== Cer with a 20:1 acyl chain ==

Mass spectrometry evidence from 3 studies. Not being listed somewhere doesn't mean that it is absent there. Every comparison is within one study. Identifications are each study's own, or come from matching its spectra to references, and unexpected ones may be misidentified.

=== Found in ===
- epididymal adipose tissue (Mus musculus); 1 study
- cerebral cortex (Mus musculus); 1 study
- liver (Mus musculus); 1 study
- skeletal muscle (Mus musculus); 1 study
- entorhinal cortex (Mus musculus); 1 study
- primary visual cortex (Mus musculus); 1 study